PUS7 (Pseudouridylate synthase 7 homolog), Bos taurus [G3N0P5]

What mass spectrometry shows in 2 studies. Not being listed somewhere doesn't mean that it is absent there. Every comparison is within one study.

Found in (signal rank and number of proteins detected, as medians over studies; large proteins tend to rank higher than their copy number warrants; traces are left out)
- MDBK cells (Bos taurus with Caprine alphaherpesvirus 1): #1900 of 3100 (1 study)
- myoblasts: #2400 of 4800 (1 study)
- MDBK cells: #2000 of 3100 (1 study)

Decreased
- conventional differentiation medium vs undifferentiated myoblasts in myoblast medium, in primary bovine myoblast lines derived from skeletal muscle and expanded in culture: 2.1-fold (n=2)